## Trypanosoma cruzi C4B63_81g59, Glucokinase

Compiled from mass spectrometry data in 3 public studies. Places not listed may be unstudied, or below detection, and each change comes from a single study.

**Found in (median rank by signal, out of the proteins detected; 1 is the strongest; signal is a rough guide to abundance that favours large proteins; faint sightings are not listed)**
• cultured cells | #650 of 3200 (1 study)
• cultured cells (Trypanosoma cruzi with Rattus norvegicus) | #1400 of 3100 (1 study)
• trypomastigotes | #1300 of 2300 (1 study)

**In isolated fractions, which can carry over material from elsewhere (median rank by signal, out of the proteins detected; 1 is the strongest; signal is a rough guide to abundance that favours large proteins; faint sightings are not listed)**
• cultured cells, soluble fraction | #350 of 2000 (1 study)

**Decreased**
• amastigotes vs epimastigotes [Trypanosoma cruzi Sylvio X10 amastigotes purified from infected H9-C2 cardiomyocyte cultures vs Trypanosoma cruzi Sylvio X10 epimastigotes from axenic culture]: 2.7x (n=4)